Title: pheT Phenylalanine--tRNA ligase beta subunit, Escherichia coli

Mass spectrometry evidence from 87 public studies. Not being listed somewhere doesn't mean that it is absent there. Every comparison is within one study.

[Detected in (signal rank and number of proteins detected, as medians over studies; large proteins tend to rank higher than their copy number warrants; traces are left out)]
cultured cells (Escherichia coli with Escherichia virus T7) [rank 72 of 2700 (1 study)]
bdelloplasts (Escherichia coli with Bdellovibrio bacteriovorus) [rank 53 of 670 (1 study)]
cultured cells (Escherichia coli with Piromyces finnis) [rank 120 of 1600 (1 study)]
cultured cells [rank 140 of 1600 (72 studies, middle half 96 to 210)]
cultured cells (Escherichia coli with Eggerthella lenta) [rank 170 of 1300 (1 study)]
biofilm [rank 240 of 2100 (2 studies, 77 to 390)]
cultured cells (Escherichia coli with Escherichia phage hildybeyeler) [rank 260 of 2400 (1 study)]
adhered cells [rank 230 of 1000 (1 study)]
biofilm (Proteus mirabilis with Escherichia coli) [rank 610 of 5300 (1 study)]
biofilm (Proteus mirabilis with Escherichia coli with Enterococcus faecalis) [rank 760 of 5700 (1 study)]
SNU-C5 cells (Homo sapiens with Escherichia coli) [rank 2700 of 9100 (1 study)]

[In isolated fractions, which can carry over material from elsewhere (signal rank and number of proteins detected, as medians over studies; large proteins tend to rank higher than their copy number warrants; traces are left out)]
cultured cells, OOPS interphase [rank 49 of 1100 (1 study)]
culture medium (Escherichia phage lambda with Escherichia coli) [rank 79 of 1500 (1 study)]
cultured cells, soluble high molecular weight fraction [rank 120 of 1800 (1 study)]
cultured cells, 20S particles [rank 94 of 1100 (1 study)]
cultured cells, soluble fraction [rank 180 of 2100 (1 study)]
cultured cells, 30S ribosomal particles [rank 120 of 1000 (1 study)]
cultured cells, Tris-soluble fraction [rank 140 of 830 (1 study)]
cultured cells, 40S particles [rank 160 of 1000 (1 study)]
cultured cells, membrane vesicles, gradient fraction 8 [rank 230 of 2000 (1 study)]
cultured cells, membrane vesicles [rank 210 of 1500 (1 study)]
cultured cells, membrane vesicles, gradient fraction 10 [rank 190 of 1100 (1 study)]
cultured cells, membrane vesicles, gradient fraction 2 [rank 170 of 760 (1 study)]
cultured cells, membrane vesicles, gradient fraction 11 [rank 280 of 1900 (1 study)]
cultured cells, membrane vesicles, gradient fraction 7 [rank 300 of 2000 (1 study)]
cultured cells, inclusion bodies [rank 240 of 1100 (1 study)]
cultured cells, 50S ribosomal particles [rank 210 of 860 (1 study)]
cultured cells, membranes [rank 360 of 2000 (1 study)]
cultured cells, membrane vesicles, gradient fraction 6 [rank 380 of 2000 (1 study)]
cultured cells, insoluble fraction [rank 380 of 1900 (3 studies, 85 to 410)]
cultured cells, membrane vesicles, gradient fraction 3 [rank 420 of 1600 (1 study)]
cultured cells, membrane vesicles, gradient fraction 5 [rank 470 of 2000 (1 study)]
cultured cells, membrane vesicles, gradient fraction 4 [rank 500 of 2000 (1 study)]

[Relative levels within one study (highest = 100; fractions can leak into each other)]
fractions of cultured cells: membrane vesicles, gradient fraction 8 100, membrane vesicles 95, membrane vesicles, gradient fraction 10 81, membrane vesicles, gradient fraction 11 79, down to membrane vesicles, gradient fraction 4 53
fractions of cultured cells: Tris-soluble fraction 100, Tris/Triton X-100-soluble fraction 5

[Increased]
editing-deficient IleRS vs wild-type IleRS, both with clpB deletion and norvaline added — Escherichia coli K-12 cells — 1.7x (n=4)
norvaline added vs no addition, editing-deficient IleRS with clpB deletion — Escherichia coli K-12 cells — 1.8x (n=4)
norvaline added vs no addition, editing-deficient IleRS — Escherichia coli K-12 cells — 1.6x (n=4)
miaA deletion vs wild type — extraintestinal pathogenic Escherichia coli strain UTI89 grown in LB to mid-log phase — 2x (n=3)
RNase digestion vs no RNase — OOPS interphase (protein-RNA adducts) from UV-cross-linked Escherichia coli cells — 1.6x (n=4)
0.95 mM glyphosate from start (chronic) vs vehicle control — Escherichia coli K-12 MG1655 cultures in minimal medium — 1.6x (n=3)
K4M-derived strains (cnFDH) vs K4e parent (psFDH), during mevalonate production — formatotrophic engineered Escherichia coli strains carrying a mevalonate pathway plasmid, grown on formate and glucose — 1.9x (n=4)
evolved K4Me1 vs K4e parental strain, during mevalonate production — engineered formatotrophic Escherichia coli K4 strains carrying the mevalonate pathway plasmid — 2.2x (n=4)
evolved K4Me2 vs K4e parental strain, during mevalonate production — engineered formatotrophic Escherichia coli K4 strains carrying the mevalonate pathway plasmid — 1.9x (n=4)
EPEC-0 infection (2 h) vs uninfected — human SNU-C5 colorectal cancer cells — 5.8x (n=2)
EPEC-1 infection (2 h) vs uninfected — human SNU-C5 colorectal cancer cells — 29x (n=2)
EPEC-2 infection (2 h) vs uninfected — human SNU-C5 colorectal cancer cells — 23x (n=2)
EPEC-1 TirAA infection (2 h) vs uninfected — human SNU-C5 colorectal cancer cells — 34x (n=2)

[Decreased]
L31 deletion vs wild type — Escherichia coli K-12 MG1655 cells — 1.5x (n=3)
early stationary phase vs exponential phase — Escherichia coli K-12 DH5α cells grown in M9LB medium — 1.7x (n=3)
early stationary phase vs exponential phase — OOPS interphase (protein-RNA adducts) from UV-cross-linked Escherichia coli K-12 DH5α cells grown in M9LB medium — 1.7x (n=3)
nitroxoline-resistant mutant M10 vs wild type — Escherichia coli ATCC 25922 grown to early stationary phase in Mueller-Hinton broth — 1.5x (n=4)
tusA deletion vs wild type — Escherichia coli BW25113 cells grown anaerobically in LB with nitrate — 1.9x (n=3)
mnmA deletion vs wild type — Escherichia coli BW25113 cells grown anaerobically in LB with nitrate — 1.8x (n=3)
glucose plus casamino acids vs glucose only, wild type — Escherichia coli BW25113 cells grown in M9 minimal medium — 1.8x (n=3)
glucose plus casamino acids vs glucose only, argR deletion — Escherichia coli BW25113 cells grown in M9 minimal medium — 1.5x (n=3)
strain LY177 vs strain BW25113, both in glucose — Escherichia coli cells grown in M9 minimal medium — 3.9x (n=3)

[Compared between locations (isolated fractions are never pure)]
Tris/Triton X-100-soluble fraction vs Tris-soluble fraction — Escherichia coli K-12 MG1655 cells grown in LB to early stationary phase — 14x lower (n=3)